# IQCG Dynein regulatory complex protein 9, Homo sapiens

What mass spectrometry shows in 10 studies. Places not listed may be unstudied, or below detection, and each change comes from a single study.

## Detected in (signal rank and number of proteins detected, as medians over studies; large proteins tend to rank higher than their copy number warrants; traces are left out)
• sperm [#1500 of 3800 (6 studies, 920 to 3000)]
• fibroblastic foci [#1500 of 2700 (1 study)]
• bronchoalveolar lavage fluid [#1900 of 4600 (1 study)]
• nasal epithelium ALI culture [#2800 of 4300 (1 study)]
• nasal epithelium ALI culture (Homo sapiens with Severe acute respiratory syndrome coronavirus 2) [#2900 of 4300 (1 study)]

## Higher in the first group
• human ASC/TERT1 adipose-derived mesenchymal stem cells carrying an empty vector | osteogenic induction for 14 days vs growth medium (day 0), mock control cells | 1.5x (n=3)